# Mus musculus Gvin-ps7, Uncharacterized protein [Q8C9P2]

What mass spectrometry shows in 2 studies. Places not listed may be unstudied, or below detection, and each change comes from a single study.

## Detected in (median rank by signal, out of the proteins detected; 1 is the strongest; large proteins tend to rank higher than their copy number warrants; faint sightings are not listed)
B cells  #4600 of 7500 (1 study)
CD8+ T cells  #5500 of 7900 (1 study)

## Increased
splenic CD23+ B cells from mice, purified and stimulated in vitro | TLR9 ligand added vs none, in wild-type B cells stimulated with anti-IgM and anti-CD40 | 2-fold (n=4)
splenic CD23+ B cells from mice, purified and stimulated in vitro | TLR9 ligand added vs none, in Rock1 knockout B cells stimulated with anti-IgM and anti-CD40 | 1.9-fold (n=4)